## PF3D7_1411500 (MI domain-containing protein) in Plasmodium falciparum

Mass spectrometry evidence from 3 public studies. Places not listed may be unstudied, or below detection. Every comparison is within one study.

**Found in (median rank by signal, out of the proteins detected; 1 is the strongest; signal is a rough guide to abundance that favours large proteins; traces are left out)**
• cultured cells | #1700 of 3800 (2 studies, 1300 to 2100)
• gametocytes | #2200 of 4300 (1 study)
• asexual blood stage (Plasmodium falciparum with Homo sapiens) | #2800 of 5900 (1 study)

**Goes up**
• GID2 knockout vs wild type [Plasmodium falciparum parasites in cultured human red blood cells, whole cell lysate]: 1.9× (n=5)